== mRpL39 Large ribosomal subunit protein mL39, Drosophila melanogaster [Q9VUJ0] ==

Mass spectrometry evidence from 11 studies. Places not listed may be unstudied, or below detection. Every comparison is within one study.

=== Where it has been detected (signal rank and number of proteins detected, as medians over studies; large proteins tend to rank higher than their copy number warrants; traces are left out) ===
flight muscle [no. 700 of 2200 (1 study)]
prepupa [no. 1600 of 6900 (1 study)]
larva [no. 1500 of 5100 (2 studies, 980 to 2000)]
testis [no. 1900 of 5700 (1 study)]
embryo [no. 1100 of 1600 (1 study)]
head [no. 2300 of 5800 (2 studies, 2300 to 2400)]
S2R+ cells [no. 2900 of 4300 (1 study)]

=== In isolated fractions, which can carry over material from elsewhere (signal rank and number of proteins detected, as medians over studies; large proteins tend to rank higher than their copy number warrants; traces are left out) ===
L2-4 cells, final pellet [no. 860 of 3300 (1 study)]
L2-4 cells, membranes [no. 1000 of 3900 (1 study)]
L2-4 cells, soluble nuclear extract [no. 1100 of 3800 (1 study)]

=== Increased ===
dissected guts of adult female Drosophila melanogaster; P. entomophila infection (16 h) vs uninfected: 1.8× (n=5)
whole third instar Drosophila melanogaster larvae; heterozygous atg2 mutation vs mtDNA mutator alone: 1.6× (n=4)
whole third instar Drosophila melanogaster larvae; heterozygous dilp1 mutation vs mtDNA mutator alone: 1.7× (n=4)

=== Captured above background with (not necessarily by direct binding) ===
anti-GFP pull-downs from ovaries of transgenic Drosophila melanogaster flies; Hrp48-GFP pull-down vs GFP alone: quantified only in Hrp48 (n=3)
anti-GFP pull-downs from ovaries of transgenic Drosophila melanogaster flies; Vasa-GFP pull-down vs GFP alone: quantified only in Vasa (n=3)